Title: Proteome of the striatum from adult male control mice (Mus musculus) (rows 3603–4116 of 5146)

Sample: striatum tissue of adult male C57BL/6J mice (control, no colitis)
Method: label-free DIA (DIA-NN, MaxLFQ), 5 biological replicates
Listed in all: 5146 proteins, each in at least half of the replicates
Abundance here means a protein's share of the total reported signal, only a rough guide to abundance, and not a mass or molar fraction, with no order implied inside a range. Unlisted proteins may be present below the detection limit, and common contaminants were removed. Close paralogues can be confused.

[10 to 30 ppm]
Aars2 [Q14CH7]
Abhd6 [Q8R2Y0]
Adar [Q99MU3]
Adgrl1 [Q80TR1]
Afg3l2 [Q8JZQ2]
Aida [Q8C4Q6]
Ajm1 [A2AJA9]
Aldh3a1 [P47739]
Alg5 [Q9DB25]
Als2 [Q920R0]
Ankle2 [Q6P1H6]
Ankrd13a [Q80UP5]
Ankrd34b [Q3UUF8]
Ankrd40 [Q5SUE8]
Ano8 [Q6PB70]
Anpep [P97449]
Ap4m1 [Q9JKC7]
Arap1 [Q4LDD4]
Arhgap33 [Q80YF9]
Arhgap39 [P59281]
Arhgef4 [Q7TNR9]
Arl6 [O88848]
Arrb2 [Q91YI4]
Asb6 [Q91ZU1]
Ascc2 [Q91WR3]
Astn1 [Q61137]
Atad1 [Q9D5T0]
Atg101 [Q9D8Z6]
Atp5pd [Q9DCX2]
Atpaf2 [Q91YY4]
Atrx [Q61687]
Bace1 [P56818]
Bag1 [Q60739]
Bag2 [Q91YN9]
Bbs2 [Q9CWF6]
Bbs9 [Q811G0]
Bdh2 [Q8JZV9]
Birc2 [Q62210]
Borcs7 [Q9CRC6]
Brk1 [Q91VR8]
C1qtnf4 [Q8R066]
Cabp1 [Q9JLK7]
Cacna2d3 [Q9Z1L5]
Capg [P24452]
Carnmt1 [Q80UY1]
Casp6 [O08738]
Ccdc12 [Q8R344]
Ccdc25 [Q78PG9]
Ccdc47 [Q9D024]
Ccdc92b [Q5SUE3]
Cd200 [O54901]
Cd44 [P15379]
Cdc37l1 [Q9CZP7]
Cdk19 [Q8BWD8]
Cdk5rap3 [Q99LM2]
Cdkn1b [P46414]
Celf4 [Q7TSY6]
Celf6 [Q7TN33]
Ces1c [P23953]
Chac2 [Q9CQG1]
Champ1 [Q8K327]
Chka [O54804]
Chmp2a [Q9DB34]
Chmp3 [Q9CQ10]
Clip4 [Q8CI96]
Cmip [Q9D486]
Cntn4 [Q69Z26]
Cobl [Q5NBX1]
Cobll1 [Q3UMF0]
Cog8 [Q9JJA2]
Commd8 [Q9CZG3]
Cp [Q61147]
Cpox [P36552]
Crot [Q9DC50]
Crybb1 [Q9WVJ5]
Crybg3 [A0A338P6N4]
Cttnbp2nl [Q99LJ0]
Cwc15 [Q9JHS9]
Cyb5r4 [Q3TDX8]
Cyp2d22 [Q9JKY7]
Daam1 [Q8BPM0]
Dazap1 [Q9JII5]
Dcaf5 [Q80T85]
Dcxr [Q91X52]
Ddx25 [Q9QY15]
Ddx50 [Q99MJ9]
Dennd4c [A6H8H2]
Dennd5a [Q6PAL8]
Des [P31001]
Dhps [Q3TXU5]
Dhx36 [Q8VHK9]
Dop1b [Q3UHQ6]
Dus3l [Q91XI1]
Dut [Q9CQ43]
Dync2h1 [Q45VK7]
Dync2li1 [Q8K0T2]
Dynll1/Dynll2 [P63168]
Ears2 [Q9CXJ1]
Eif3m [Q99JX4]
Eloa [Q8CB77]
Entpd2 [O55026]
Eogt [Q8BYW9]
Ep300 [B2RWS6]
Esyt2 [Q3TZZ7]
Etfdh [Q921G7]
Exosc10 [P56960]
Faim [Q9WUD8]
Fam110b [Q8C739]
Fam114a1 [Q9D281]
Fam234b [Q8BYI8]
Fam50a [Q9WV03]
Fbxo38 [Q8BMI0]
Fbxo41 [Q6NS60]
Fbxo42 [Q6PDJ6]
Fech [P22315]
Fgb [Q8K0E8]
Fig4 [Q91WF7]
Fmn2 [Q9JL04]
Fmnl2 [A2APV2]
Frmd8 [Q3UFK8]
Fundc2 [Q9D6K8]
Fxn [O35943]
Gabbr1 [Q9WV18]
Galc [P54818]
Gan [Q8CA72]
Gar1 [Q9CY66]
Gatad2b [Q8VHR5]
Gfer [P56213]
Gfod2 [Q9CYH5]
Git2 [Q9JLQ2]
Gk [Q64516]
Glg1 [Q61543]
Golgb1 [E9PVZ8]
Gorasp2 [Q99JX3]
Gpatch11 [Q3UFS4]
Gprasp1 [Q5U4C1]
Gramd4 [Q8CB44]
Gria1 [P23818]
Grm1 [P97772]
Gtf2e1 [Q9D0D5]
Gtf3c1 [Q8K284]
Gtf3c3 [Q3TMP1]
Gtpbp6 [Q3U6U5]
Guf1 [Q8C3X4]
Gusb [P12265]
H3-5/H3c1/H3c2/… [P02301]
Hcn2 [O88703]
Hdac1 [O09106]
Hepacam [Q640R3]
Hip1 [Q8VD75]
Homer2 [Q9QWW1]
Hsbp1 [Q9CQZ1]
Hspa14 [Q99M31]
Htatip2 [Q9Z2G9]
Ift140 [E9PY46]
Ift46 [Q9DB07]
Ift74 [Q8BKE9]
Igf2r [Q07113]
Ik [Q9Z1M8]
Ikbkb [O88351]
Ip6k1 [Q6PD10]
Ireb2 [Q811J3]
Itm2b [O89051]
Jmjd6 [Q9ERI5]
Jph3 [Q9ET77]
Kctd6 [Q8BNL5]
Kdm3b [Q6ZPY7]
Kdsr [Q6GV12]
Kif13b [A0A286YCV9]
Kif3c [O35066]
Kin [Q8K339]
Klhl11 [Q8CE33]
Krt19 [P19001]
Las1l [A2BE28]
Leo1 [Q5XJE5]
Lonrf2 [F6ZE64]
Lpp [Q8BFW7]
Lrch1 [P62046]
Lrch2 [Q3UMG5]
Lrrc14 [Q8VC16]
Lsm14b [Q8CGC4]
Lsm2 [O35900]
Lypla2 [Q9WTL7]
Lyrm7 [Q9DA03]
Lzts3 [A2AHG0]
Magi1 [Q6RHR9]
Maip1 [Q8BHE8]
Map3k7 [Q62073]
Map4k4 [P97820]
Mapk14 [P47811]
Mapk4 [Q6P5G0]
Mark4 [Q8CIP4]
Matn4 [O89029]
Med1 [Q925J9]
Mfn2 [Q80U63]
Mib2 [Q8R516]
Mief1 [Q8BGV8]
Minpp1 [Q9Z2L6]
Mkln1 [O89050]
Mocs2 [Q9Z223]
Mon1b [Q8BMQ8]
Morn4 [Q6PGF2]
Mrpl1 [Q99N96]
Mrpl16 [Q99N93]
Mrpl21 [Q9D1N9]
Mrpl38 [Q8K2M0]
Mrpl40 [Q9Z2Q5]
Mrps15 [Q9DC71]
Mrps7 [Q80X85]
Mrtfa [Q8K4J6]
Msh6 [P54276]
Msi1 [Q61474]
Msi2 [Q920Q6]
Mtco2 [P00405]
Mtfp1 [Q9CRB8]
Mtmr12 [Q80TA6]
Mtmr6 [Q8VE11]
Mtus2 [Q3UHD3]
Mvd [Q99JF5]
Myh11 [O08638]
Myo9a [Q8C170]
Nasp [Q99MD9]
Nav1 [Q8CH77]
Ncbp3 [Q8BZR9]
Ncln [Q8VCM8]
Ncor2 [Q9WU42]
Nelfb [Q8C4Y3]
Nfat5 [Q9WV30]
Nhsl2 [B1AXH1]
Nprl2 [Q9WUE4]
Nrf1 [Q9WU00]
Nsdhl [Q9R1J0]
Nt5e [Q61503]
Nucks1 [Q80XU3]
Numa1 [E9Q7G0]
Nup107 [Q8BH74]
Nup37 [Q9CWU9]
Nup58 [Q8R332]
Nup85 [Q8R480]
Nyap1 [Q6PFX7]
Nyap2 [Q8BM65]
Optn [Q8K3K8]
Osbpl10 [S4R1M9]
Osbpl11 [Q8CI95]
Osbpl7 [A2A716]
Oxsm [Q9D404]
Pacsin3 [Q99JB8]
Pafah1b2 [Q61206]
Parn [Q8VDG3]
Parp1 [P11103]
Pcif1 [P59114]
Pcna [P17918]
Pcyox1 [Q9CQF9]
Pdlim7 [Q3TJD7]
Pds5a [Q6A026]
Pgm5 [Q8BZF8]
Phkg2 [Q9DB30]
Phospho2 [Q9D9M5]
Pigu [Q8K358]
Pih1d1 [Q9CQJ2]
Plekha2 [Q9ERS5]
Plekha5 [E9Q6H8]
Plekha6 [Q7TQG1]
Plppr3 [Q7TPB0]
Plppr4 [Q7TME0]
Plxna1 [P70206]
Pnn [O35691]
Pold1 [P52431]
Ppil3 [Q9D6L8]
Ppil4 [Q9CXG3]
Ppp1r12b [Q8BG95]
Ppp1r13b [Q62415]
Ppp1r3e [Q8BRJ4]
Ppp4r2 [Q0VGB7]
Prkaca [P05132]
Prkcz [Q02956]
Prkdc [P97313]
Prmt7 [Q922X9]
Psme2 [P97372]
Ptbp1 [P17225]
Ptpn12 [P35831]
Ptpn2 [Q06180]
Ptrhd1 [D3Z4S3]
Q91WD4, UPF0415 protein C7orf25 homolog
Qtrt1 [Q9JMA2]
Qtrt2 [B8ZXI1]
R3hcc1 [Q8BSI6]
Rab27a [Q9ERI2]
Rab8a [P55258]
Rae1 [Q8C570]
Rbbp5 [Q8BX09]
Rbfox1 [Q9JJ43]
Rbmxl1/Rbmx [Q91VM5]
Recql [Q9Z129]
Reep3 [Q99KK1]
Reln [Q60841]
Rhog [P84096]
Rhot1 [Q8BG51]
Ric8b [Q80XE1]
Rictor [Q6QI06]
Rims2 [Q9EQZ7]
Rint1 [Q8BZ36]
Riox1 [Q9JJF3]
Ripor2 [Q80U16]
Rmdn3 [Q3UJU9]
Rnf113a2 [Q14B01]
Rnf31 [Q924T7]
Robo1 [O89026]
Robo2 [Q7TPD3]
Rtf2 [Q99K95]
Rxrb [P28704]
Sap30bp [Q02614]
Sat2 [Q6P8J2]
Selenot [P62342]
Senp3 [Q9EP97]
Serpina1a/Serpina1c [P07758]
Serpinb1b [Q8VHP7]
Sez6l2 [Q4V9Z5]
Sfxn5 [Q925N0]
Sh2d3c [Q9QZS8]
Sh3pxd2b [A2AAY5]
Skt [A2AQ25]
Slc12a9 [Q99MR3]
Slc24a4 [Q8CGQ8]
Slc25a18 [Q9DB41]
Slc2a1 [P17809]
Slc38a3 [Q9DCP2]
Slc39a10 [Q6P5F6]
Slc9a6 [A1L3P4]
Slc9a7 [Q8BLV3]
Smg8 [Q8VE18]
Snw1 [Q9CSN1]
Snx32 [Q80ZJ7]
Snx9 [Q91VH2]
Sorbs2 [Q3UTJ2]
Sorcs3 [Q8VI51]
Specc1l [Q2KN98]
Speg [Q62407]
Spg11 [Q3UHA3]
Sqor [Q9R112]
Srpk1 [O70551]
Srprb [P47758]
Srsf11 [E9Q6E5]
Stat5b [P42232]
Stk38 [Q91VJ4]
Stn1 [Q8K2X3]
Stt3b [Q3TDQ1]
Syt6 [Q9R0N8]
Syt7 [Q9R0N7]
Tapt1 [Q4VBD2]
Tbc1d10a [P58802]
Tbc1d22b [Q80VE5]
Tbc1d8 [Q9Z1A9]
Tbl1xr1 [Q8BHJ5]
Tbpl1 [P62340]
Tdrkh [Q80VL1]
Tex10 [Q3URQ0]
Tex2 [Q6ZPJ0]
Tfip11 [Q9ERA6]
Tgs1 [Q923W1]
Them6 [Q80ZW2]
Tjp2 [Q9Z0U1]
Tmcc1 [Q69ZZ6]
Tmed4 [Q8R1V4]
Tmod1 [P49813]
Tnip1 [Q9WUU8]
Trappc14 [Q3UTZ3]
Trim25 [Q61510]
Trim33 [Q99PP7]
Trim44 [Q9QXA7]
Trmt1 [Q3TX08]
Trmt10c [Q3UFY8]
Trmt1l [A2RSY6]
Ttbk2 [Q3UVR3]
Ttc3 [O88196]
Ttc39b [Q8BYY4]
Ttc9b [Q9D6E4]
Ttpa [Q8BWP5]
Tubb6 [Q922F4]
Ubap2 [Q91VX2]
Ubap2l [Q80X50]
Ube2f [Q9CY34]
Uhrf1bp1 [B2KF50]
Uqcrb [Q9D855]
Usp12 [Q9D9M2]
Usp54 [Q8BL06]
Utrn [E9Q6R7]
Vamp7 [P70280]
Vash1 [Q8C1W1]
Vasp [P70460]
Vdac3 [Q60931]
Vldlr [P98156]
Vps13d [B1ART1]
Vps37a [Q8CHS8]
Vps9d1 [Q8C190]
Vti1b [O88384]
Wdr12 [Q9JJA4]
Wdr24 [Q8CFJ9]
Wdr77 [Q99J09]
Wwp1 [Q8BZZ3]
Xpo6 [Q924Z6]
Xrcc1 [Q60596]
Xrcc4 [Q924T3]
Zbtb7a [O88939]
Zc3h15 [Q3TIV5]
Zdbf2 [Q5SS00]
Zhx3 [Q8C0Q2]
Znf385a [Q8VD12]

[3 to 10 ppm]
Aatk [Q80YE4]
Acsl5 [Q8JZR0]
Adam11 [Q9R1V4]
Ankrd52 [Q8BTI7]
Apc2 [Q9Z1K7]
Arb2a [Q3TNH5]
B3galt6 [Q91Z92]
Bbs4 [Q8C1Z7]
Bicd2 [Q921C5]
Brat1 [Q8C3R1]
Ca8 [P28651]
Cacna1e [Q61290]
Cbx1 [P83917]
Cdh10 [P70408]
Cep97 [Q9CZ62]
Ciao3 [Q7TMW6]
Cic [Q924A2]
Cpne3 [Q8BT60]
Dapk1 [Q80YE7]
Dbr1 [Q923B1]
Dcakd [Q8BHC4]
Ddx3y [Q62095]
Efr3b [Q6ZQ18]
Emc3 [Q99KI3]
Erap1 [Q9EQH2]
Exosc2 [Q8VBV3]
Fads2 [Q9Z0R9]
Fam185a [Q7TPD2]
Fars2 [Q99M01]
Fibp [Q9JI19]
Foxred1 [Q3TQB2]
Gabpa [Q00422]
Galnt16 [Q9JJ61]
Galnt2 [Q6PB93]
Gas2 [P11862]
Golt1b [Q9CR60]
Gstm6 [O35660]
Gtpbp4 [Q99ME9]
Hebp2 [Q9WU63]
Hnrnpf [Q9Z2X1]
Htra1 [Q9R118]
Igsf21 [Q7TNR6]
Inpp4b [Q6P1Y8]
Inpp5e [Q9JII1]
Ints11 [Q9CWS4]
Irf2bp1 [Q8R3Y8]
Kcnc3 [Q63959]
Kdm1a [Q6ZQ88]
Lipt1 [Q8VCM4]
Lpcat1 [Q3TFD2]
Lrrc7 [Q80TE7]
Magee2 [Q52KG3]
Mark3 [Q03141]
Med23 [Q80YQ2]
Meis3 [P97368]
Mre11 [Q61216]
Mto1 [Q923Z3]
Mtres1 [Q9CQF4]
Nherf2 [Q9JHL1]
Nxf1 [Q99JX7]
Oxnad1 [Q8VE38]
Phka2 [Q8BWJ3]
Pigk [Q9CXY9]
Pkn2 [Q8BWW9]
Plce1 [Q8K4S1]
Poldip3 [Q8BG81]
Ppie [Q9QZH3]
Ppm1l [Q8BHN0]
Prex2 [Q3LAC4]
Prkci [Q62074]
Prp4k [Q61136]
Psd [Q5DTT2]
Ptgr3 [Q8BGC4]
Ptgs1 [P22437]
R3hdm1 [E9Q9Q2]
Rab30 [Q923S9]
Rab40c [Q8VHQ4]
Rad50 [P70388]
Rasa3 [Q60790]
Rasip1 [Q3U0S6]
Rbm12b2 [Q66JV4]
Retreg1 [Q8VE91]
Riox2 [Q8CD15]
RO60 [O08848]
Rpap3 [Q9D706]
Rtn4rl2 [Q7M6Z0]
Rundc3b [Q6PDC0]
Smyd3 [Q9CWR2]
Stac2 [Q8R1B0]
Stk3 [Q9JI10]
Stx8 [O88983]
Tcf25 [Q8R3L2]
Tfcp2 [Q9ERA0]
Tgfb1i1 [Q62219]
Tlk2 [O55047]
Traf3 [Q60803]
Trub1 [Q8C0D0]
Tsfm [Q9CZR8]
Ttc5 [Q99LG4]
Ubac2 [Q8R1K1]
Ubap1 [Q8BH48]
Usp38 [Q8BW70]
Vcpkmt [Q8C436]
Wdfy2 [Q8BUB4]
Ydjc [Q14BV6]
Zc3h18 [Q0P678]